# Homo sapiens DKK3, Dickkopf-related protein 3 [Q9UBP4]

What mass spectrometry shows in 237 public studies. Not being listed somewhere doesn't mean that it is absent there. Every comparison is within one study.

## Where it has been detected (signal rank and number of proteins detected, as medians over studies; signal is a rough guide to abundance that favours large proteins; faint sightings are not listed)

- cerebrospinal fluid; rank 36 of 680 (34 studies, middle half 27 to 65)
- aqueous humor; rank 40 of 700 (7 studies, 31 to 67)
- vitreous humor; rank 50 of 600 (4 studies, 30 to 77)
- nucleus pulposus; rank 170 of 830 (1 study)
- NP/inner annulus fibrosus; rank 190 of 990 (1 study)
- right atrial appendage; rank 380 of 3900 (1 study)
- motor cortex; rank 360 of 3000 (1 study)
- inner annulus fibrosus; rank 210 of 970 (1 study)
- amniotic fluid; rank 350 of 1700 (2 studies, 340 to 350)
- temporal lobe; rank 670 of 3800 (1 study)
- CA1 region of hippocampus; rank 810 of 5300 (1 study)
- perirhinal cortex; rank 920 of 4900 (1 study)
- hippocampus; rank 880 of 4200 (3 studies, 680 to 2000)
- internal thoracic artery endothelial cells; rank 760 of 3000 (1 study)
- outer annulus fibrosus; rank 580 of 1500 (1 study)
- dental pulp; rank 490 of 870 (1 study)
- right atrium; rank 1300 of 5200 (2 studies, 1100 to 1400)
- left atrium; rank 1300 of 5300 (1 study)
- adrenal medulla; rank 890 of 2400 (1 study)
- meninges; rank 910 of 2400 (1 study)
- entorhinal cortex; rank 1300 of 4800 (1 study)
- glioblastoma primary cells; rank 1100 of 3200 (1 study)
- liver endothelial cells; rank 1800 of 8400 (1 study)
- myocardium; rank 1600 of 6000 (1 study)
- dentate gyrus; rank 1500 of 4900 (1 study)
- parietal cortex; rank 1300 of 3700 (1 study)
- LN-229 cells; rank 730 of 1100 (1 study)
- brain; rank 1400 of 3800 (3 studies, 910 to 3400)
- amygdala; rank 950 of 1700 (1 study)
- occipital cortex; rank 1400 of 3800 (1 study)
- aortic valve; rank 1500 of 3800 (1 study)
- temporal cortex; rank 1700 of 4800 (2 studies, 1500 to 1800)
- substantia nigra; rank 1700 of 5000 (2 studies, 1100 to 2400)
- iPSC-derived midbrain dopaminergic neurons; rank 2000 of 6800 (2 studies, 1300 to 2800)
- lung endothelial cells; rank 2300 of 8500 (1 study)
- dermal lymphatic endothelial cells; rank 1700 of 4600 (1 study)
- frontal cortex; rank 1600 of 3900 (4 studies, 940 to 2400)
- IMR-90 cells; rank 2200 of 7500 (1 study)
- left atrial appendage; rank 1200 of 2200 (1 study)
- cerebral cortex; rank 1900 of 5500 (5 studies, 1300 to 3500)
- kidney endothelial cells; rank 2500 of 8500 (1 study)
- white matter; rank 1500 of 3100 (4 studies, 970 to 3600)
- high-grade glioma; rank 1600 of 3500 (2 studies, 950 to 2300)
- urine; rank 1400 of 2400 (3 studies, 510 to 1700)
- skin fibroblasts; rank 2500 of 7300 (2 studies, 1500 to 3400)
- cardiac endothelial cells; rank 2700 of 8400 (1 study)
- brainstem; rank 1900 of 4000 (1 study)
- dermal microvascular endothelial cells; rank 2600 of 6500 (1 study)
- iPSC-derived astrocytes; rank 2800 of 6800 (4 studies, 1500 to 4800)
- left ventricle; rank 2600 of 5600 (4 studies, 1700 to 3900)
- dental pulp stem cells; rank 2300 of 4400 (1 study)
- middle temporal gyrus; rank 2000 of 3200 (1 study)
- SK-N-SH cells (Homo sapiens with West Nile virus); rank 2000 of 3200 (1 study)
- meibomian gland carcinoma cells; rank 2300 of 3800 (1 study)
- foreskin fibroblasts; rank 2600 of 4800 (1 study)
- SK-N-SH cells; rank 2300 of 3300 (1 study)
- blood outgrowth endothelial cells; rank 3600 of 8300 (1 study)
- premotor cortex; rank 2400 of 3700 (1 study)
- femoral artery; rank 2500 of 3600 (1 study)
- aortic smooth muscle cells; rank 3000 of 5300 (1 study)
- BJ-5ta cells; rank 3300 of 6400 (1 study)
- aortic endothelial cells; rank 3800 of 8600 (1 study)
- brain endothelial cells; rank 3800 of 8500 (1 study)
- endothelial colony forming cells; rank 3800 of 8300 (1 study)
- astrocytes; rank 2900 of 4800 (2 studies, 1900 to 3900)
- cerebellum; rank 2600 of 3700 (1 study)
- HMC3 cells; rank 3800 of 8100 (2 studies, 3200 to 4400)
- cerebral organoids; rank 3500 of 6500 (4 studies, 2500 to 4400)
- temporal artery; rank 2800 of 4200 (1 study)
- iPSC-derived cardioids; rank 3000 of 4600 (1 study)
- fibroblasts; rank 3700 of 7200 (2 studies, 3100 to 4400)
- thoracic aorta; rank 3700 of 6800 (1 study)
- LX-2 cells; rank 4000 of 7300 (2 studies, 3900 to 4000)
- Jurkat cells; rank 4400 of 8800 (2 studies, 2800 to 5900)
- prefrontal cortex; rank 4300 of 8500 (1 study)
- N/TERT-1 keratinocytes; rank 3900 of 6900 (1 study)
- placenta barrier model; rank 4000 of 7000 (1 study)
- iPSC-derived cardiomyocytes; rank 3900 of 6200 (3 studies, 3900 to 4000)
- astrocytes (Homo sapiens with Human immunodeficiency virus 1 with Severe acute respiratory syndrome coronavirus 2); rank 3800 of 5600 (1 study)
- GAMG cells; rank 4100 of 6600 (1 study)
- astrocytes (Homo sapiens with Severe acute respiratory syndrome coronavirus 2); rank 3900 of 5600 (1 study)
- hippocampal graft (Homo sapiens with Mus musculus); rank 4500 of 7600 (1 study)
- cortical organoids; rank 4200 of 6100 (1 study)
- iPSC-derived neurons; rank 4700 of 7500 (2 studies, 4500 to 4800)
- valve interstitial cells; rank 4800 of 7600 (1 study)
- pancreatic neuroendocrine neoplasm; rank 4600 of 7000 (1 study)
- iPSC-derived endothelial cells; rank 4600 of 6700 (1 study)
- MD55A3 cells; rank 4900 of 7700 (1 study)
- iPSC-derived retinal pigment epithelium; rank 4800 of 7600 (1 study)
- fibroblasts (Homo sapiens with Human betaherpesvirus 5); rank 4600 of 6900 (1 study)
- ARPE-19 cells; rank 5100 of 8300 (1 study)
- kidney tubular epithelial cells; rank 5500 of 9200 (1 study)
- HUVEC; rank 5300 of 8500 (3 studies, 3600 to 5500)
- SU.86.86 cells; rank 5500 of 7900 (1 study)
- induced neurons; rank 5900 of 8700 (2 studies, 4900 to 6900)
- 1321N1 cells; rank 7500 of 11000 (1 study)

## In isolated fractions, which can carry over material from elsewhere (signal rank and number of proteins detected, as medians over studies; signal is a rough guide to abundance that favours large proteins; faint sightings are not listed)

- iPSC-derived astrocytes, culture medium; rank 27 of 3100 (1 study)
- mesenchymal stromal cells, extracellular vesicles; rank 23 of 2200 (1 study)
- aqueous humor, depleted of abundant proteins; rank 12 of 530 (1 study)
- iPSC-derived cardiomyocytes, culture medium; rank 27 of 1500 (1 study)
- cerebrospinal fluid, depleted of abundant proteins; rank 25 of 730 (4 studies, 17 to 31)
- dental pulp stem cells, culture medium; rank 50 of 2300 (1 study)
- keratinocytes, culture medium; rank 39 of 1400 (2 studies, 28 to 50)
- glioblastoma cells, culture medium; rank 52 of 2400 (1 study)
- myotubes, culture medium; rank 78 of 2500 (1 study)
- amniotic epithelial cells, culture medium; rank 53 of 890 (1 study)
- cancer-associated fibroblasts, culture medium; rank 87 of 2300 (2 studies, 73 to 100)
- stem cells from human exfoliated deciduous teeth, culture medium; rank 91 of 2100 (1 study)
- bone marrow mesenchymal stromal cells, culture medium; rank 87 of 1900 (1 study)
- fibroblasts, culture medium; rank 51 of 620 (1 study)
- vitreous humor, depleted of abundant proteins; rank 31 of 210 (1 study)
- cerebrospinal fluid, extracellular vesicles; rank 80 of 1300 (1 study)
- hBMSC-TERT cells, culture medium; rank 31 of 180 (1 study)
- 1411H cells, culture medium; rank 80 of 990 (1 study)
- pancreatic stellate cells, culture medium; rank 140 of 2100 (1 study)
- WI-26 fibroblasts, culture medium; rank 140 of 2000 (1 study)
- amniotic mesenchymal stem cells, culture medium; rank 100 of 970 (1 study)
- mesenchymal stem cells, culture medium; rank 110 of 950 (1 study)
- HBEC34-KT cells, culture medium; rank 140 of 1400 (1 study)
- U251 cells, culture medium; rank 55 of 200 (1 study)
- adipose-derived mesenchymal stem cells, culture medium; rank 65 of 270 (1 study)
- endometrial stromal cells, culture medium; rank 99 of 620 (1 study)
- brain microvascular endothelial cells, culture medium; rank 170 of 1700 (1 study)
- dermal fibroblasts, culture medium; rank 160 of 1500 (2 studies, 140 to 180)
- cerebrospinal fluid, bead-enriched fraction; rank 120 of 880 (1 study)
- adipose-derived stem cells, culture medium; rank 120 of 700 (1 study)
- IMR-90 cells, culture medium; rank 76 of 270 (1 study)
- adipose-derived mesenchymal stromal cells, culture medium; rank 280 of 3700 (2 studies, 240 to 330)
- PANC-1 cells, culture medium; rank 180 of 1600 (3 studies, 62 to 330)
- Kelly cells, culture medium; rank 120 of 690 (1 study)
- aorta, anion exchange early peak; rank 180 of 1200 (1 study)
- NB-19 cells, culture medium; rank 140 of 750 (1 study)
- MHCC97L cells, culture medium; rank 180 of 1100 (1 study)
- HUVEC, culture medium; rank 300 of 3100 (1 study)
- hTERT-RPE1 cells, culture medium; rank 140 of 540 (1 study)
- HNSCC cell lines, culture medium; rank 400 of 3000 (1 study)
- amniotic fluid, depleted of abundant proteins (Homo sapiens with Human cytomegalovirus); rank 240 of 960 (1 study)
- blood plasma, extracellular vesicles; rank 250 of 930 (1 study)
- cerebral organoids, extracellular vesicles; rank 300 of 1300 (1 study)
- bone marrow mesenchymal stem cells, culture medium; rank 260 of 870 (1 study)
- SUIT-2 cells, culture medium; rank 380 of 1900 (1 study)
- hippocampus, RIPA buffer extract; rank 570 of 4200 (1 study)
- hippocampus, lysis buffer extract; rank 590 of 4300 (1 study)
- blood plasma, depleted of abundant proteins; rank 490 of 2600 (2 studies, 470 to 500)
- adipocytes, culture medium; rank 380 of 1600 (1 study)
- HS-5 cells, culture medium; rank 440 of 1900 (1 study)
- SW480 cells, culture medium; rank 790 of 5100 (1 study)
- colorectal cancer cell lines, culture medium; rank 730 of 4100 (1 study)
- HPDE cells, culture medium; rank 520 of 2000 (1 study)
- lung cancer cell lines, culture medium; rank 840 of 4100 (1 study)
- colorectal cancer organoids, culture medium; rank 840 of 3700 (1 study)
- retina, lysis buffer extract; rank 1000 of 4400 (1 study)
- pancreatic cancer cell lines, culture medium; rank 1100 of 4100 (1 study)
- cerebral cortex, microvessels; rank 1800 of 6100 (1 study)

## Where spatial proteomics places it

- endoplasmic reticulum (UniProt gives secreted); MRC-5 cells, fibroblasts

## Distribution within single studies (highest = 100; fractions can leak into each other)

- thyroid cancer cells 100, central nervous system cancer cell lines 66, soft tissue cancer cell lines 30, pleura cancer cell lines 24, down to stomach cancer cell lines 5
- MDA-MB-157 cells 100, HCC1143 cells 27, HCC38 cells 23, SUM149PT cells 20, down to BT-20 cells 12
- right atrium 100, left atrium 64, left ventricle 10
- dermal fibroblasts culture medium 100, adipose-derived mesenchymal stromal cells culture medium 45, dermal fibroblasts extracellular vesicles 6
- cancer-associated fibroblasts culture medium 100, lung cancer cell lines culture medium 17, colorectal cancer cell lines culture medium 16, pancreatic cancer cell lines culture medium 13

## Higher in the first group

- Alzheimer's disease vs age-matched controls — angular gyrus of human brain, sarkosyl-insoluble fraction — 1.7x (n=44)
- cortical organoids (IDMA medium) vs undifferentiated iPSCs — 10-week cortical organoids differentiated from human induced pluripotent stem cells vs human induced pluripotent stem cells (UCLiOO017-A-1 line) — quantified only in IDMA organoid (n=3)
- embryoid body differentiation vs undifferentiated stem cells — embryoid bodies differentiated from human HS980 embryonic stem cells vs human HS980 embryonic stem cells — 1.4x (n=3)
- differentiated glioma cells vs glioma stem-like cells — conditioned medium of patient-derived human glioblastoma cell lines MGG4, MGG6 and MGG8 — quantified only in differentiated cells (n=3)
- 5 µM FRB44 vs untreated — patient-derived GNS166 glioma stem cells cultured as adherent neural stem cell cultures — 1.6x (n=4)
- HCMV infection (72 h) vs mock, in wild-type cells — human HFF-1 foreskin fibroblasts — 1.9x (n=4)
- replicative senescent vs proliferative — NP-40-insoluble fraction of human IMR90 lung fibroblasts — 1.7x (n=4)
- replicative senescent vs proliferative, both ATP-supplemented — NP-40-insoluble fraction of human IMR90 lung fibroblasts — 1.6x (n=4)
- replicative senescent vs proliferative — NP-40-soluble fraction of human IMR90 lung fibroblasts — 1.6x (n=4)
- replicative senescent vs proliferative — total lysate of human IMR90 lung fibroblasts — 1.6x (n=4)
- replicative senescence vs proliferative cells — human IMR90 lung fibroblasts — 1.6x (n=4)
- replicative senescence vs proliferative — human IMR90 lung fibroblasts — 1.6x (n=4)
- replicative senescence vs proliferative, both treated with 8 uM Bortezomib for 4 h — human IMR90 lung fibroblasts — 1.5x (n=4)
- day 7 of neuronal induction vs undifferentiated iPSCs — human iPSC-derived cells carrying doxycycline-inducible NGN2, cultured feeder-free — 4.2x (n=3)
- day 14 of neuronal induction vs undifferentiated iPSCs — human iPSC-derived cells carrying doxycycline-inducible NGN2, cultured feeder-free — 7x (n=3)
- passage 0 vs day 17 of differentiation — human induced pluripotent stem cells differentiated into keratinocytes in culture — 2.6x (n=5)
- day 10 of neuronal differentiation vs undifferentiated iPSCs — human KOLF2.1J iPSCs differentiated into neurons in culture — 1.8x (n=5)
- day 14 of neuronal differentiation vs undifferentiated iPSCs — human KOLF2.1J iPSCs differentiated into neurons in culture — 2.5x (n=5)
- day 21 of neuronal differentiation vs undifferentiated iPSCs — human KOLF2.1J iPSCs differentiated into neurons in culture — 5.9x (n=5)
- day 28 of neuronal differentiation vs undifferentiated iPSCs — human KOLF2.1J iPSCs differentiated into neurons in culture — 6.7x (n=5)
- TGF-β1 (24 h) vs untreated — culture medium of human kidney PDGFRβ+ mesenchymal cells — 1.6x (n=3)
- RMC-7977 (24 h) vs DMSO — human PANC-1 pancreatic cancer cells — 2.5x (n=3)
- RMC-7977 (168 h) vs DMSO — human PANC-1 pancreatic cancer cells — 2.6x (n=3)
- JWJ-01-306 (5 days) vs DMSO — human pancreatic ductal adenocarcinoma cells — 1.6x (n=3)
- Parkinson's disease vs control — postmortem putamen of human donors — 1.3x (n=6)
- day 3 vs day 0 of neuronal induction, 2D culture — human ReNcell neural stem cells differentiated into neurons — 2.5x (n=2)
- day 8 vs day 0 of neuronal induction, 2D culture — human ReNcell neural stem cells differentiated into neurons — 1.8x (n=2)
- day 18 vs day 0 of neuronal induction, 2D culture — human ReNcell neural stem cells differentiated into neurons — 1.5x (n=2)
- FT671 vs DMSO, undifferentiated — human SH-SY5Y neuroblastoma cells — quantified only in Undiff FT671 (n=3)
- retinoic acid in 10% FBS for 6 days vs undifferentiated — human SH-SY5Y neuroblastoma cells — 4.8x (n=3)
- retinoic acid then retinoic acid plus TPA in 10% FBS for 6 days vs undifferentiated — human SH-SY5Y neuroblastoma cells — 3.6x (n=3)
- retinoic acid in 3% FBS for 6 days vs undifferentiated — human SH-SY5Y neuroblastoma cells — 5.9x (n=3)
- recipients 4 weeks after transplantation vs donors before transplantation — urine of people in living kidney transplantation — 4.5x (n=23)
- recipients 1 year after transplantation vs donors before transplantation — urine of people in living kidney transplantation — 3.5x (n=4)
- reconditioning with whole blood vs decellularized — tissue-engineered human veins — 4.1x (n=15)

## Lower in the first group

- influenza A virus infection (18 h) vs mock — human A549 cells — 2x (n=3)
- HSL siRNA knockdown vs control GFP siRNA — conditioned medium of human adipocytes differentiated in culture from adipose-derived stem cells — 1.8x (n=8)
- about 31-33 weeks vs about 20 weeks of gestation — albumin-depleted amniotic fluid from pregnant women — 2x (n=7)
- about 31-33 weeks vs about 26 weeks of gestation — albumin-depleted amniotic fluid from pregnant women — 1.5x (n=7)
- CHIR99021 plus IFN-gamma vs untreated — concentrated conditioned medium of human bone marrow-derived multipotent stromal cells cultured in serum-free medium — 1.6x (n=4)
- CHIR99021 plus IFN-gamma vs IFN-gamma alone — concentrated conditioned medium of human bone marrow-derived multipotent stromal cells cultured in serum-free medium — 2x (n=4)
- 1% blood spike-in vs no blood — cerebrospinal fluid from human donors — 4.7x (n=4)
- subarachnoid hemorrhage vs control — cerebrospinal fluid from human patients — 1.4x (n=4)
- L37AY40A mutant anastellin (30 µM, 24 h) vs untreated — conditioned basal media from primary human coronary artery smooth muscle cells — 1.7x (n=3)
- narciclasine (24 h) vs DMSO — human HMC3 microglial cells — 6.7x (n=3)
- day 4 vs day 0 of neuronal differentiation — H9 human embryonic stem cells differentiating into induced neurons by NGN2 induction — 1.9x (n=2)
- day 6 vs day 0 of neuronal differentiation — H9 human embryonic stem cells differentiating into induced neurons by NGN2 induction — 1.5x (n=2)
- day 8 vs day 0 of neuronal differentiation — H9 human embryonic stem cells differentiating into induced neurons by NGN2 induction — 1.4x (n=2)
- day 10 vs day 0 of neuronal differentiation — H9 human embryonic stem cells differentiating into induced neurons by NGN2 induction — 1.3x (n=2)
- day 3 of neuronal differentiation vs undifferentiated iPSCs — human KOLF2.1J iPSCs differentiated into neurons in culture — 2.9x (n=5)
- day 7 of neuronal differentiation vs undifferentiated iPSCs — human KOLF2.1J iPSCs differentiated into neurons in culture — 2x (n=5)
- H1N1 (MOI 5, 5 days) vs mock infection — human iPSC-derived (KOLF2.1J) neurons differentiated for 21 days — 1.5x (n=3)
- HSV-1 (MOI 1, 5 days) vs mock infection — human iPSC-derived (KOLF2.1J) neurons differentiated for 21 days — 1.8x (n=3)
- differentiation day 1 (24 h) vs proliferating myoblasts (day -1) — immortalized human KM155C25 skeletal muscle satellite cells — 1.4x (n=3)
- large cell carcinoma vs adenocarcinoma — early-stage non-small cell lung cancer tumours — 1.3x (n=22)
- SHP099 vs DMSO — conditioned medium of human pancreatic stellate cells — 2x (n=3)
- differentiation for 10 days vs undifferentiated, wild type — human SH-SY5Y neuroblastoma cells — 5.5x (n=3)
- laminar shear stress vs static — human umbilical vein endothelial cells (HUVEC) cultured under flow or static conditions — 2.7x (n=4)
- oscillatory shear stress vs static — human umbilical vein endothelial cells (HUVEC) cultured under flow or static conditions — 1.7x (n=4)
- proliferative diabetic retinopathy vs age-related macular degeneration — vitreous humor of patients undergoing vitrectomy, depleted of abundant proteins — 2x (n=3)

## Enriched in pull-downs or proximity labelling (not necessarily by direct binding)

- mouse anti-ITM2B pull-down vs mouse IgG control — anti-ITM2B immunoprecipitates from post-mortem human retina — 17x (n=3, technical repeats)

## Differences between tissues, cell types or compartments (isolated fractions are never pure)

- anion exchange early peak vs protein extract — guanidine-HCl extracts of thoracic aortic aneurysm tissue from patients — 34x higher (n=3)
- anion exchange late peak vs early peak — guanidine-HCl extracts of thoracic aortic aneurysm tissue from patients — 45x lower (n=3)
- density fraction 7 (mitochondria-enriched EVs) vs fraction 4 (endo-lysosomal-enriched EVs) — extracellular vesicles isolated by density gradient from postmortem brain tissue of individuals with Alzheimer's disease — 2.4x lower (n=8)
- density fraction 8 vs fraction 1 — extracellular vesicles isolated by density gradient from postmortem brain tissue of individuals with Alzheimer's disease — 2.3x lower (n=5)
- CAF secretome vs colorectal cancer cell secretome — Homo sapiens culture medium — 5x higher (n=9)
- extracellular vesicles vs input CSF — Homo sapiens cerebrospinal fluid — 4.9x lower (n=2, technical repeats)
- cerebrospinal fluid vs blood plasma, medulloblastoma patients — Homo sapiens extracellular vesicles — 6.4x higher (n=3)
- cultured fibroblasts vs cultured keratinocytes — Homo sapiens — 2.6x higher (n=5)
- left atrium vs left ventricle — human heart tissue biopsies from patients undergoing mitral valve surgery — 6.2x higher (n=3)
- extracellular vesicle fraction vs soluble factor fraction — serum-free conditioned medium of human MRC5 lung fibroblasts — 8.6x lower (n=5)